## Blood vessels versus alveoli microdissected from fixed lung sections of people with idiopathic pulmonary fibrosis [1-354 of 709]

Blood vessels and adjacent, morphologically normal alveoli were cut by laser capture microdissection from H&E-stained, formalin-fixed paraffin-embedded lung sections. The lungs came from people with idiopathic pulmonary fibrosis, but the regions taken were outside the fibrotic areas. Both regions were taken from each person, so the comparison is made within individuals. Proteins were extracted with heat, detergent, urea and sonication to help solubilise extracellular matrix, then measured by label-free mass spectrometry.

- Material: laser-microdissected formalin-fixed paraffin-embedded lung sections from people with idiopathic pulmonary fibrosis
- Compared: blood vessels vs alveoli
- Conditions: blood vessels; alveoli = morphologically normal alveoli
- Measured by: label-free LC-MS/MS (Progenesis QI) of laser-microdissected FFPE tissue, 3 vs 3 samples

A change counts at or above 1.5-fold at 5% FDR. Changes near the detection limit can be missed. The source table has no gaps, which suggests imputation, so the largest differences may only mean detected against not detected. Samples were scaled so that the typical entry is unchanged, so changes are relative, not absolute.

Of 2308 proteins compared, 427 were higher and 282 lower in “blood vessels” than in “alveoli”.

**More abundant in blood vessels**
- HAPLN3 – Hyaluronan and proteoglycan link protein 3, isoform CRA_a | 100x, 3/3 agree
- PTGDS – Prostaglandin D2 synthase 21kDa (Brain), isoform CRA_a | 100x, 3/3 agree
- GPRC5C – G-protein-coupled receptor family C group 5 member C | 82x, 3/3 agree
- IGKV1D-13 – Immunoglobulin kappa variable 1D-13 | 47x, 3/3 agree
- C17orf58 – UPF0450 protein C17orf58 | 40x, 2/2 agree
- PDLIM3 – PDZ and LIM domain protein 3 | 39x, 3/3 agree
- ACOT9 – Acyl-coenzyme A thioesterase 9, mitochondrial | 38x, 3/3 agree
- RFTN1 – Raftlin | 37x, 3/3 agree
- Q3MNE1 – Adaptor-related protein complex 3 beta 1 subunit | 34x, 3/3 agree
- LMOD1 – LMOD1 protein | 32x, 3/3 agree
- TAGLN – Transgelin | 29x, 3/3 agree
- CNN1 – Calponin-1 | 26x, 3/3 agree
- STARD3NL – STARD3 N-terminal like, isoform CRA_a | 26x, 3/3 agree
- LDB3 – LIM domain-binding protein 3 | 24x, 3/3 agree
- SNCG – Gamma-synuclein | 23x, 3/3 agree
- PTGIS – Prostacyclin synthase | 23x, 3/3 agree
- CSPG2 – Chondroitin sulfate proteoglycan 2 (Versican), isoform CRA_b | 21x, 3/3 agree
- B4E1T8 – cDNA FLJ51452, highly similar to Lysyl oxidase homolog 1 (EC1.4.3.-) | 21x, 3/3 agree
- PPCS – Phosphopantothenate--cysteine ligase | 20x, 3/3 agree
- MFGE8 – Milk fat globule-EGF factor 8 protein, isoform CRA_a | 20x, 3/3 agree
- PDE3A – cGMP-inhibited 3',5'-cyclic phosphodiesterase 3A | 19x, 3/3 agree
- COMP – Cartilage oligomeric matrix protein | 18x, 3/3 agree
- TINAGL1 – Tubulointerstitial nephritis antigen-like | 17x, 3/3 agree
- B2RDH6 – cDNA, FLJ96613, highly similar to Homo sapiens vacuolar protein sorting 33A (yeast) (VPS33A), mRNA | 16x, 3/3 agree
- SLC44A3 – Choline transporter-like protein 3 | 16x, 3/3 agree
- CRYAB – Alpha-crystallin B chain | 16x, 3/3 agree
- MYH11 – Myosin, heavy polypeptide 11, smooth muscle, isoform CRA_a | 15x, 3/3 agree
- ILVBL – Acetolactate synthase-like protein | 15x, 3/3 agree
- FH – Fumarate hydratase isoform 1 | 15x, 3/3 agree
- CFAP54 – Cilia- and flagella-associated protein 54 | 15x, 3/3 agree
- COL8A2 – COL8A2 protein | 15x, 3/3 agree
- SMARCA1 – SWI/SNF-related matrix-associated actin-dependent regulator of chromatin subfamily A member 1 | 14x, 3/3 agree
- CLU – Clusterin | 14x, 3/3 agree
- SPCS2 – Signal peptidase complex subunit 2 | 14x, 3/3 agree
- FBN2 – Fibrillin-2 | 14x, 3/3 agree
- FBLN2 – Fibulin-2 | 14x, 3/3 agree
- AKR1C1 – Aldo-keto reductase family 1 member C1 | 14x, 3/3 agree
- DPYS – Dihydropyrimidinase | 14x, 3/3 agree
- COL14A1 – Collagen alpha-1(XIV) chain | 13x, 3/3 agree
- ELN – Elastin | 13x, 3/3 agree
- ACAN – Aggrecan core protein | 13x, 3/3 agree
- T2DQ69 – MAP3K3/DDX42 fusion protein 1 | 13x, 3/3 agree
- COL7A1 – Collagen alpha-1(VII) chain | 13x, 3/3 agree
- A0A140VJU8 – Superoxide dismutase | 12x, 3/3 agree
- PSMF1 – Proteasome inhibitor PI31 subunit | 12x, 3/3 agree
- EFEMP1 – EGF containing fibulin-like extracellular matrix protein 1 isoform 2 | 12x, 3/3 agree
- MFAP4 – Microfibrillar-associated protein 4, isoform CRA_a | 12x, 3/3 agree
- BGN – Biglycan | 12x, 3/3 agree
- B4DDQ2 – Biglycan | 12x, 3/3 agree
- B4DGG2 – cDNA FLJ56070, highly similar to Sorting nexin-13 | 11x, 3/3 agree
- SUCLA2 – Succinate--CoA ligase | 11x, 3/3 agree
- FBLN1 – Fibulin-1 | 11x, 3/3 agree
- Q07414 – Tropomyosin | 11x, 3/3 agree
- VTN – Vitronectin | 11x, 3/3 agree
- OGN – Mimecan | 11x, 3/3 agree
- AMBP – Protein AMBP | 10x, 3/3 agree
- DKFZp686K06110 – PG-M | 10x, 3/3 agree
- COL18A1 – Collagen, type XVIII, alpha 1, isoform CRA_d | 10x, 3/3 agree
- ITPR2 – Inositol 1,4,5-trisphosphate-gated calcium channel ITPR2 | 10x, 3/3 agree
- COL4A1 – Collagen alpha-1(IV) chain | 10x, 3/3 agree
- B4DNL4 – Biglycan | 10x, 3/3 agree
- ISOC2 – Isochorismatase domain-containing protein 2 | 10x, 3/3 agree
- CSRP2 – Cysteine and glycine-rich protein 2, isoform CRA_a | 10x, 3/3 agree
- COL21A1 – Alpha 1 type XXI collagen | 10x, 3/3 agree
- B7Z9B7 – cDNA FLJ54732, moderately similar to Sorbin and SH3 domain-containing protein 1 | 10x, 3/3 agree
- ARHGEF2 – Rho/rac guanine nucleotide exchange factor (GEF) 2, isoform CRA_a | 9.9x, 3/3 agree
- ADIPOQ – Adiponectin | 9.8x, 3/3 agree
- CRTAC1 – Cartilage acidic protein 1 | 9.7x, 3/3 agree
- COL4A2 – Collagen, type IV, alpha 2, isoform CRA_a | 9.7x, 3/3 agree
- BOLA2-SMG1P6 – BOLA2-SMG1P6 readthrough | 9.6x, 3/3 agree
- GDF5 – GDF5 | 9.5x, 3/3 agree
- EIF3S1 – Eukaryotic translation initiation factor 3 subunit J | 9.4x, 3/3 agree
- MGP – Matrix Gla protein | 9.3x, 3/3 agree
- B4DIX9 – cDNA FLJ55689, highly similar to Leiomodin-1 | 9.3x, 3/3 agree
- C8A – Complement component C8 alpha chain | 8.7x, 3/3 agree
- B3KX20 – cDNA FLJ44510 fis, clone UTERU3001652, highly similar to Leiomodin-1 | 8.7x, 3/3 agree
- INF2 – Inverted formin-2 | 8.7x, 3/3 agree
- TFRC – Transferrin receptor protein 1 | 8.6x, 3/3 agree
- C6 – Complement component C6 | 8.6x, 3/3 agree
- SRPX – Sushi repeat-containing protein SRPX | 8.6x, 3/3 agree
- FN1 – Fibronectin 1, isoform CRA_n | 8.5x, 3/3 agree
- PITPNB – Phosphatidylinositol transfer protein beta isoform | 8.4x, 3/3 agree
- PFN2 – Profilin-2 | 8.4x, 3/3 agree
- IQGAP3 – Ras GTPase-activating-like protein IQGAP3 | 8.3x, 3/3 agree
- ATP2B2 – Plasma membrane calcium-transporting ATPase 2 | 8.2x, 3/3 agree
- COL1A1 – Collagen alpha-1(I) chain | 8x, 3/3 agree
- CLEC16A – Protein CLEC16A | 7.9x, 3/3 agree
- EIF4G1 – Eukaryotic translation initiation factor 4 gamma 1 | 7.9x, 3/3 agree
- SPON1 – Spondin-1 | 7.9x, 3/3 agree
- B4E327 – cDNA FLJ58830, highly similar to Homo sapiens zinc finger protein 289, ID1 regulated (ZNF289), mRNA | 7.8x, 3/3 agree
- VAT1 – Vesicle amine transport protein 1 homolog (T californica), isoform CRA_a | 7.8x, 3/3 agree
- B4E2F9 – cDNA FLJ57038, highly similar to Filamin-A | 7.8x, 3/3 agree
- PGM5 – Phosphoglucomutase-like protein 5 | 7.7x, 3/3 agree
- B7Z9B1 – cDNA FLJ52398, highly similar to Cadherin-13 | 7.7x, 3/3 agree
- MYL9 – MYL9 protein | 7.6x, 3/3 agree
- B4DS04 – cDNA FLJ54142, highly similar to Protein transport protein Sec23B | 7.5x, 3/3 agree
- hCG_37498 – HCG37498, isoform CRA_b | 7.5x, 3/3 agree
- APCS – Serum amyloid P-component | 7.5x, 3/3 agree
- ADIRF – Adipogenesis regulatory factor | 7.5x, 3/3 agree
- YKT6 – SNARE protein Ykt6 | 7.4x, 3/3 agree
- LTBP4 – Latent-transforming growth factor beta-binding protein 4 | 7.4x, 3/3 agree
- SNU13 – NHP2-like protein 1 | 7.4x, 3/3 agree
- SGCE – Sarcoglycan epsilon isoform 1 | 7.4x, 3/3 agree
- SLC25A13 – Calcium-binding mitochondrial carrier protein Aralar2 | 7.4x, 3/3 agree
- B4DMS3 – cDNA FLJ59036, highly similar to von Willebrand factor | 7.3x, 3/3 agree
- COL1A2 – Collagen alpha-2(I) chain | 7.3x, 3/3 agree
- COL2A1 – Collagen alpha-1(II) chain | 7.3x, 3/3 agree
- B3KQQ3 – cDNA PSEC0016 fis, clone NT2RM1001076, highly similar to Procollagen-lysine,2-oxoglutarate 5-dioxygenase 3 (EC 1.14.11.4) | 7.2x, 3/3 agree
- C9 – Complement component 9, isoform CRA_a | 7.1x, 3/3 agree
- FLNA – Filamin-A | 7.1x, 3/3 agree
- LAMB2 – Laminin, beta 2 (Laminin S), isoform CRA_a | 7.1x, 3/3 agree
- FLNC – Filamin-C | 7.1x, 3/3 agree
- HMOX2 – Heme oxygenase 2 | 7.1x, 3/3 agree
- B3KUD6 – cDNA FLJ39634 fis, clone SMINT2002689, highly similar to SMOOTHELIN | 7.1x, 3/3 agree
- SIAE – Sialate O-acetylesterase | 6.9x, 3/3 agree
- OXCT1 – Succinyl-CoA:3-ketoacid-coenzyme A transferase | 6.8x, 3/3 agree
- VWF – von Willebrand factor | 6.8x, 3/3 agree
- BEND7 – BEN domain-containing protein 7 | 6.8x, 3/3 agree
- A0A1W6R2Y2 – IgG receptor FcRn large subunit p51 | 6.8x, 3/3 agree
- A8K7V7 – cDNA FLJ75522, highly similar to Homo sapiens von Willebrand factor (VWF), mRNA | 6.7x, 3/3 agree
- MYH10 – Myosin-10 | 6.6x, 3/3 agree
- BCAS2 – Breast carcinoma amplified sequence 2 | 6.6x, 3/3 agree
- HSPB1 – Heat shock protein beta-1 | 6.6x, 3/3 agree
- B7Z9M9 – cDNA, FLJ78893, highly similar to Destrin | 6.6x, 3/3 agree
- AIP – AH receptor-interacting protein | 6.5x, 3/3 agree
- EPX – Eosinophil peroxidase | 6.5x, 3/3 agree
- KARS – Lysine--tRNA ligase | 6.4x, 3/3 agree
- B4DN66 – cDNA FLJ56576, highly similar to Collagen alpha-2(I) chain | 6.4x, 3/3 agree
- TIMP3 – Metalloproteinase inhibitor 3 | 6.4x, 3/3 agree
- CAP2 – Adenylyl cyclase-associated protein | 6.3x, 3/3 agree
- SORD – Sorbitol dehydrogenase | 6.3x, 3/3 agree
- HSPG2 – Heparan sulfate proteoglycan 2 (Perlecan), isoform CRA_b | 6.3x, 3/3 agree
- IDH3A – Isocitrate dehydrogenase | 6.3x, 3/3 agree
- ANK1 – Ankyrin-1 | 6.2x, 3/3 agree
- LAMA5 – Laminin subunit alpha-5 | 6.2x, 3/3 agree
- SEPTIN9 – Septin-9 | 6.1x, 3/3 agree
- B2R694 – Terpene cyclase/mutase family member | 6.1x, 3/3 agree
- ITGA5 – Integrin, alpha 5 (Fibronectin receptor, alpha polypeptide), isoform CRA_b | 6.1x, 3/3 agree
- COL8A1 – Collagen alpha-1(VIII) chain | 6.1x, 3/3 agree
- TARDBP – TAR DNA-binding protein 43 | 6.1x, 3/3 agree
- FMOD – Fibromodulin, isoform CRA_a | 6x, 3/3 agree
- CRK – Adapter molecule crk | 6x, 3/3 agree
- B7Z7Z8 – Peptidylprolyl isomerase | 5.9x, 3/3 agree
- PDLIM7 – PDZ and LIM domain protein 7 | 5.9x, 3/3 agree
- LAMC1 – Laminin, gamma 1 (Formerly LAMB2), isoform CRA_a | 5.9x, 3/3 agree
- SLC25A20 – Mitochondrial carnitine/acylcarnitine carrier protein | 5.9x, 3/3 agree
- PDLIM4 – PDZ and LIM domain protein 4 | 5.9x, 3/3 agree
- HSPB6 – Heat shock protein beta-6 | 5.8x, 3/3 agree
- LOXL1 – Lysyl oxidase homolog 1 | 5.8x, 3/3 agree
- MCAM – Melanoma cell adhesion molecule, isoform CRA_a | 5.8x, 3/3 agree
- SMTN – Smoothelin | 5.8x, 3/3 agree
- DENND5B – DENN domain-containing protein 5B | 5.8x, 3/3 agree
- HMMR – Hyaluronan mediated motility receptor | 5.7x, 3/3 agree
- HNRNPUL2 – Heterogeneous nuclear ribonucleoprotein U-like protein 2 | 5.6x, 3/3 agree
- FABP3 – Fatty acid-binding protein, heart | 5.6x, 3/3 agree
- A0A140VK42 – Testicular secretory protein Li 42 | 5.6x, 3/3 agree
- SORBS1 – Sorbin and SH3 domain-containing protein 1 | 5.6x, 3/3 agree
- LAMA4 – Laminin subunit alpha-4 | 5.6x, 3/3 agree
- DARS – Aspartate--tRNA ligase, cytoplasmic | 5.5x, 3/3 agree
- C8G – Complement component C8 gamma chain | 5.5x, 3/3 agree
- UGGT2 – UDP-glucose:glycoprotein glucosyltransferase 2 | 5.4x, 3/3 agree
- PRELP – Prolargin | 5.4x, 3/3 agree
- CAB39L – Calcium-binding protein 39-like | 5.4x, 3/3 agree
- CC2D1A – Coiled-coil and C2 domain-containing protein 1A | 5.4x, 3/3 agree
- UBQLN2 – Ubiquilin-2 | 5.4x, 3/3 agree
- ACTA2 – Actin, aortic smooth muscle | 5.4x, 3/3 agree
- ACTC1 – Actin, alpha cardiac muscle 1 | 5.3x, 3/3 agree
- CAMK2G – Calcium/calmodulin-dependent protein kinase (CaM kinase) II gamma, isoform CRA_n | 5.3x, 3/3 agree
- SYNPO2 – Synaptopodin-2 | 5.3x, 3/3 agree
- MECP2 – Methyl-CpG-binding protein 2 | 5.3x, 3/3 agree
- HAAO – 3-hydroxyanthranilate 3,4-dioxygenase | 5.2x, 3/3 agree
- COL5A2 – Collagen alpha-2(V) chain | 5.2x, 3/3 agree
- C1orf24 – Chromosome 1 open reading frame 24, isoform CRA_a | 5.2x, 3/3 agree
- EMILIN1 – EMILIN-1 | 5.2x, 3/3 agree
- AKR7L – Aflatoxin B1 aldehyde reductase member 4 | 5.2x, 3/3 agree
- COL3A1 – Collagen alpha-1(III) chain | 5.1x, 3/3 agree
- ANP32E – Acidic leucine-rich nuclear phosphoprotein 32 family member E | 5.1x, 3/3 agree

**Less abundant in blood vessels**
- S100P – Protein S100-P | 130x, 3/3 agree
- PRODH – Proline dehydrogenase 1, mitochondrial | 39x, 3/3 agree
- PXMP4 – Peroxisomal membrane protein 4 | 33x, 3/3 agree
- SFTPC – Surfactant protein C | 19x, 3/3 agree
- B3KWI4 – cDNA FLJ43122 fis, clone CTONG3003737, highly similar to Leucine-rich repeat-containing protein 15 | 16x, 3/3 agree
- HPGD – 15-hydroxyprostaglandin dehydrogenase [NAD(+)] | 16x, 3/3 agree
- MNDA – Myeloid cell nuclear differentiation antigen | 14x, 3/3 agree
- AGER – Advanced glycosylation end product-specific receptor | 12x, 3/3 agree
- MUC1 – Mucin-1 | 12x, 3/3 agree
- EVL – Enah/Vasp-like, isoform CRA_a | 12x, 3/3 agree
- SARG – Specifically androgen-regulated gene protein | 11x, 3/3 agree
- CYB5A – Cytochrome b5 | 11x, 3/3 agree
- CEACAM8 – Carcinoembryonic antigen-related cell adhesion molecule 8 | 11x, 3/3 agree
- SFTPA1 – Surfactant, pulmonary-associated protein A1, isoform CRA_b | 11x, 3/3 agree
- AGR3 – Anterior gradient protein 3 | 10x, 3/3 agree
- GPRC5A – Retinoic acid-induced protein 3 | 9.5x, 3/3 agree
- MGST1 – Microsomal glutathione S-transferase 1, isoform CRA_a | 9.5x, 3/3 agree
- ACSL5 – Long-chain-fatty-acid--CoA ligase 5 | 9.4x, 3/3 agree
- CD163 – Scavenger receptor cysteine-rich type 1 protein M130 | 8.8x, 3/3 agree
- MARCKS – Myristoylated alanine-rich C-kinase substrate | 8.4x, 3/3 agree
- PLEK – Pleckstrin | 8.1x, 3/3 agree
- LPCAT1 – Lysophosphatidylcholine acyltransferase 1 | 7.4x, 3/3 agree
- LGP1 – Homolog of mouse LGP1, isoform CRA_a | 7.4x, 3/3 agree
- CERS2 – Ceramide synthase 2 | 7.4x, 3/3 agree
- NCEH1 – Neutral cholesterol ester hydrolase 1 | 6.9x, 3/3 agree
- AGR2 – Anterior gradient protein 2 homolog | 6.7x, 3/3 agree
- BPI – Bactericidal permeability-increasing protein | 6.6x, 3/3 agree
- IFI30 – Interferon, gamma-inducible protein 30, isoform CRA_b | 6.5x, 3/3 agree
- CCDC47 – PAT complex subunit CCDC47 | 6.5x, 3/3 agree
- SCO1 – Protein SCO1 homolog, mitochondrial | 6.5x, 3/3 agree
- HSD17B4 – Hydroxysteroid (17-beta) dehydrogenase 4, isoform CRA_b | 6.3x, 3/3 agree
- TRAM1 – Translocating chain-associated membrane protein 1 | 6.3x, 3/3 agree
- CEACAM6 – Cell adhesion molecule CEACAM6 | 6.2x, 3/3 agree
- NAPSA – Napsin-A | 6.1x, 3/3 agree
- SFTPB – Pulmonary surfactant-associated protein B | 6.1x, 3/3 agree
- LCN2 – Neutrophil gelatinase-associated lipocalin | 6x, 3/3 agree
- CLINT1 – Clathrin interactor 1 isoform 1 | 5.8x, 3/3 agree
- CTSH – Pro-cathepsin H | 5.7x, 3/3 agree
- HSD17B11 – Estradiol 17-beta-dehydrogenase 11 | 5.6x, 3/3 agree
- B4DV14 – cDNA FLJ60037, highly similar to Napsin-A (EC 3.4.23.-) | 5.5x, 3/3 agree
- ELANE – Neutrophil elastase | 5.4x, 3/3 agree
- UNQ501 – MBC3205, isoform CRA_a | 5.4x, 3/3 agree
- RECQL – ATP-dependent DNA helicase | 5.2x, 3/3 agree
- ABCD3 – ATP-binding cassette sub-family D member 3 | 5.1x, 3/3 agree
- HP1BP3 – Heterochromatin protein 1-binding protein 3 | 5.1x, 3/3 agree
- EPHX1 – Epoxide hydrolase 1 | 5x, 3/3 agree
- WDR57 – U5 small nuclear ribonucleoprotein 40 kDa protein | 5x, 3/3 agree
- B2RE74 – cDNA, FLJ94876, highly similar to Homo sapiens fructose-1,6-bisphosphatase 1 (FBP1), mRNA | 5x, 3/3 agree
- CPSF6 – Cleavage and polyadenylation specificity factor subunit 6 | 4.9x, 3/3 agree
- AK2 – Adenylate kinase 2, mitochondrial | 4.9x, 3/3 agree
- TST – Thiosulfate sulfurtransferase | 4.8x, 3/3 agree
- PODXL – Podocalyxin | 4.7x, 3/3 agree
- S100A8 – Protein S100-A8 | 4.7x, 3/3 agree
- NASP – Nuclear autoantigenic sperm protein | 4.7x, 3/3 agree
- ADK – Adenosine kinase | 4.6x, 3/3 agree
- CD74-ROS1_C6 – Tyrosine-protein kinase receptor | 4.5x, 3/3 agree
- NHERF2 – Na(+)/H(+) exchange regulatory cofactor NHE-RF2 | 4.4x, 3/3 agree
- DTD1 – D-aminoacyl-tRNA deacylase 1 | 4.4x, 3/3 agree
- CLIC3 – Chloride intracellular channel protein 3 | 4.4x, 3/3 agree
- ALOX5AP – Arachidonate 5-lipoxygenase-activating protein | 4.4x, 3/3 agree
- CPVL – Carboxypeptidase | 4.4x, 3/3 agree
- B2R7Z2 – cDNA, FLJ93669, highly similar to Homo sapiens lysosomal-associated membrane protein 3 (LAMP3), mRNA | 4.4x, 3/3 agree
- RALA – Ras-related protein Ral-A | 4.3x, 3/3 agree
- ACSS3 – Acyl-CoA synthetase short-chain family member 3, mitochondrial | 4.2x, 3/3 agree
- CAVIN2 – Caveolae-associated protein 2 | 4.1x, 3/3 agree
- EHBP1 – EH domain-binding protein 1 | 4.1x, 3/3 agree
- LTF – Lactoferrin | 4.1x, 3/3 agree
- ACAA2 – 3-ketoacyl-CoA thiolase, mitochondrial | 4x, 3/3 agree
- ATP6V0D1 – V-type proton ATPase subunit d 1 | 3.9x, 3/3 agree
- HLA-DQA1 – HLA class II histocompatibility antigen, DQ alpha 1 chain | 3.8x, 3/3 agree
- B4DUY0 – cDNA FLJ60352, highly similar to Glutaryl-CoA dehydrogenase, mitochondrial (EC 1.3.99.7) | 3.8x, 3/3 agree
- B3KM47 – cDNA FLJ10273 fis, clone HEMBB1001137, highly similar to SEC23-interacting protein | 3.8x, 3/3 agree
- ANXA3 – Annexin A3 | 3.8x, 3/3 agree
- WARS – Tryptophanyl-tRNA synthetase, isoform CRA_a | 3.7x, 3/3 agree
- CDK5RAP3 – CDK5 regulatory subunit-associated protein 3 | 3.7x, 3/3 agree
- ATP6V1E2 – V-type proton ATPase subunit E 2 | 3.7x, 3/3 agree
- CPT1A – Carnitine palmitoyltransferase 1A (Liver), isoform CRA_a | 3.6x, 3/3 agree
- S100A9 – Protein S100-A9 | 3.6x, 3/3 agree
- GSTK1 – Glutathione S-transferase kappa 1 | 3.6x, 3/3 agree
- CAPG – Macrophage-capping protein | 3.5x, 3/3 agree
- PNP – Purine nucleoside phosphorylase | 3.4x, 3/3 agree
- LIPA – Lysosomal acid lipase/cholesteryl ester hydrolase | 3.4x, 3/3 agree
- ACTL6A – Actin-like 6A, isoform CRA_b | 3.4x, 3/3 agree
- SOD2 – Superoxide dismutase [Mn], mitochondrial | 3.4x, 3/3 agree
- ACADSB – Acyl-CoA dehydrogenase short/branched chain isoform 1 | 3.4x, 3/3 agree
- GUSB – Beta-glucuronidase | 3.4x, 3/3 agree
- RER1 – Protein RER1 | 3.4x, 3/3 agree
- RAB27A – RAB27A, member RAS oncogene family | 3.4x, 3/3 agree
- ATP6V1G1 – V-type proton ATPase subunit G | 3.3x, 3/3 agree
- PLD3 – Phospholipase D family, member 3, isoform CRA_b | 3.3x, 3/3 agree
- S100A14 – Protein S100-A14 | 3.3x, 3/3 agree
- SEC61A1 – Sec61 alpha 1 subunit (S. cerevisiae), isoform CRA_c | 3.3x, 3/3 agree
- A0A1V0E3Z3 – Antigen peptide transporter 2 | 3.3x, 3/3 agree
- ETHE1 – Ethylmalonic encephalopathy 1 isoform 2 | 3.3x, 3/3 agree
- PGD – 6-phosphogluconate dehydrogenase, decarboxylating | 3.3x, 3/3 agree
- CES1 – Liver carboxylesterase 1 | 3.2x, 3/3 agree
- LAMTOR3 – Ragulator complex protein LAMTOR3 | 3.2x, 3/3 agree
- CAT – Catalase | 3.2x, 3/3 agree
- LSP1 – Lymphocyte-specific protein 1 | 3.2x, 3/3 agree
- H1-5 – Histone H1.5 | 3.2x, 3/3 agree
- ECHDC1 – Ethylmalonyl-CoA decarboxylase | 3.1x, 3/3 agree
- B3KY12 – cDNA FLJ46581 fis, clone THYMU3043200, highly similar to Splicing factor 3A subunit 3 | 3.1x, 3/3 agree
- IVD – Isovaleryl-CoA dehydrogenase, mitochondrial | 3.1x, 3/3 agree
- HIMAP4 – GTPase, IMAP family member 4, isoform CRA_b | 3.1x, 3/3 agree
- SLC34A2-ROS1 – Tyrosine-protein kinase receptor | 3x, 3/3 agree
- BIN2 – Bridging integrator 2 | 3x, 3/3 agree
- EFHD2 – EF-hand domain family, member D2, isoform CRA_a | 3x, 3/3 agree
- RASIP1 – Ras-interacting protein 1 | 3x, 3/3 agree
- PSMB9 – Proteasome subunit beta type | 3x, 3/3 agree
- GUK1 – GUK1 protein | 2.9x, 3/3 agree
- Q0Z8D6 – Mannose receptor | 2.9x, 3/3 agree
- COX6C – Cytochrome c oxidase subunit VIc, isoform CRA_a | 2.9x, 3/3 agree
- PIGR – Polymeric immunoglobulin receptor | 2.9x, 3/3 agree
- CTNND1 – Catenin delta-1 | 2.9x, 3/3 agree
- FSCN1 – Fascin | 2.9x, 3/3 agree
- B4E0R1 – Integrin beta | 2.9x, 3/3 agree
- PITRM1 – Presequence protease, mitochondrial | 2.9x, 3/3 agree
- FTL – Ferritin light chain | 2.9x, 3/3 agree
- ARHGDIB – Rho GDP dissociation inhibitor (GDI) beta, isoform CRA_a | 2.9x, 3/3 agree
- LCP1 – Lymphocyte cytosolic protein 1 (L-plastin), isoform CRA_a | 2.9x, 3/3 agree
- MPO – Myeloperoxidase | 2.9x, 3/3 agree
- CA2 – Carbonic anhydrase 2 | 2.8x, 3/3 agree
- SERPINB1 – Leukocyte elastase inhibitor | 2.8x, 3/3 agree
- ATP6V0C – V-type proton ATPase 16 kDa proteolipid subunit c | 2.8x, 3/3 agree
- B2RD27 – cDNA, FLJ96428, highly similar to Homo sapiens proteasome (prosome, macropain) 26S subunit, non-ATPase, 7 (Mov34 homolog) (PSMD7), mRNA | 2.8x, 3/3 agree
- SYNGR2 – Synaptogyrin | 2.8x, 3/3 agree
- FABP5 – Fatty acid-binding protein 5 | 2.8x, 3/3 agree
- S100A10 – S100 calcium binding protein A10 (Annexin II ligand, calpactin I, light polypeptide (P11)), isoform CRA_b | 2.8x, 3/3 agree
- PSM8 – Proteasome subunit beta type | 2.7x, 3/3 agree
- SNX6 – Sorting nexin | 2.7x, 3/3 agree
- GPX1 – Glutathione peroxidase | 2.7x, 3/3 agree
- MACROH2A2 – Core histone macro-H2A.2 | 2.7x, 3/3 agree
- STING1 – Stimulator of interferon genes protein | 2.7x, 3/3 agree
- A0A140VJE7 – Testicular tissue protein Li 21 | 2.7x, 3/3 agree
- DCXR – L-xylulose reductase | 2.7x, 3/3 agree
- NOX1 – NADPH oxidase 1 | 2.7x, 3/3 agree
- MACROH2A1 – Core histone macro-H2A.1 | 2.7x, 3/3 agree
- COLGALT1 – Procollagen galactosyltransferase 1 | 2.7x, 3/3 agree
- BST2 – Bone marrow stromal cell antigen 2, isoform CRA_a | 2.7x, 3/3 agree
- PRDX5 – Peroxiredoxin-5, mitochondrial | 2.7x, 3/3 agree
- ABCA3 – ATP-binding cassette, sub-family A (ABC1), member 3 | 2.7x, 3/3 agree
- FAM49B – Family with sequence similarity 49, member B, isoform CRA_a | 2.7x, 3/3 agree
- LAMP2 – Lysosome-associated membrane glycoprotein 2 | 2.7x, 3/3 agree
- SPTA1 – Spectrin alpha chain, erythrocytic 1 | 2.6x, 3/3 agree
- B3KN82 – cDNA FLJ13913 fis, clone Y79AA1000231, highly similar to Nucleolar protein NOP5 | 2.6x, 3/3 agree
- FERMT3 – Fermitin family homolog 3 | 2.6x, 3/3 agree
- TMED10 – Testicular tissue protein Li 206 | 2.6x, 3/3 agree
- GLRX – Glutaredoxin (Thioltransferase), isoform CRA_c | 2.6x, 3/3 agree
- B4DVI7 – cDNA FLJ54176, highly similar to Signal recognition particle 68 kDa protein | 2.6x, 3/3 agree
- PPA2 – Inorganic pyrophosphatase 2, mitochondrial | 2.6x, 3/3 agree
- TBL2 – Transducin-like 2 isoform 1 | 2.6x, 3/3 agree
- FAM129B – Niban-like protein 1 | 2.5x, 3/3 agree
- TMEM33 – Transmembrane protein 33, isoform CRA_a | 2.5x, 3/3 agree
- ME2 – Malic enzyme | 2.5x, 3/3 agree
- ZFR – Zinc finger RNA binding protein | 2.5x, 3/3 agree
- B4E0S6 – cDNA FLJ55635, highly similar to pre-mRNA-splicing factorATP-dependent RNA helicase DHX15 (EC 3.6.1.-) | 2.5x, 3/3 agree
- CD44 – CD44 antigen | 2.5x, 3/3 agree
- DCTN2 – Dynactin subunit 2 | 2.5x, 3/3 agree
- ARHGEF12 – Rho guanine nucleotide exchange factor 12 | 2.5x, 3/3 agree
- SUCLG2 – Succinate--CoA ligase | 2.4x, 3/3 agree
- ETFB – Electron transfer flavoprotein subunit beta | 2.4x, 3/3 agree
- FUBP3 – Far upstream element-binding protein 3 | 2.4x, 3/3 agree
- HLA-A – HLA class I histocompatibility antigen, A alpha chain | 2.4x, 3/3 agree
- HEL-S-107 – Endoplasmic reticulum resident protein 29 | 2.4x, 3/3 agree
- MLEC – Malectin | 2.4x, 3/3 agree
- hCG_16955 – HCG16955, isoform CRA_b | 2.4x, 3/3 agree
- PABPC3 – Polyadenylate-binding protein 3 | 2.4x, 3/3 agree
- HMGB2 – High mobility group protein B2 | 2.4x, 3/3 agree
- CYCS – Cytochrome c | 2.4x, 3/3 agree
- TCIRG1 – V-type proton ATPase subunit a | 2.4x, 3/3 agree
- HEL-S-282 – Epididymis secretory protein Li 282 | 2.4x, 3/3 agree
- A0A140VK27 – Leukotriene A(4) hydrolase | 2.4x, 3/3 agree
- ALDH18A1 – Delta-1-pyrroline-5-carboxylate synthase | 2.4x, 3/3 agree
- CD14 – Monocyte differentiation antigen CD14 | 2.4x, 3/3 agree
- RPS10 – Small ribosomal subunit protein eS10 | 2.3x, 3/3 agree
- LMAN1 – Lectin, mannose-binding, 1, isoform CRA_b | 2.3x, 3/3 agree
- U4 – U4 | 2.3x, 3/3 agree

Contractile smooth muscle proteins of the vessel wall, including transgelin, calponin-1, smooth muscle myosin heavy chain, leiomodin-1 and smooth muscle actin, are higher in blood vessels, together with prostacyclin synthase and versican. The alveolar side carries surfactant proteins C and A1, the type I pneumocyte marker AGER and mucin-1. Myeloid proteins such as CD163, MNDA and CEACAM8 are also higher in alveoli, probably from macrophages and neutrophils in the air spaces, and the source lungs were fibrotic even though the dissected regions looked normal.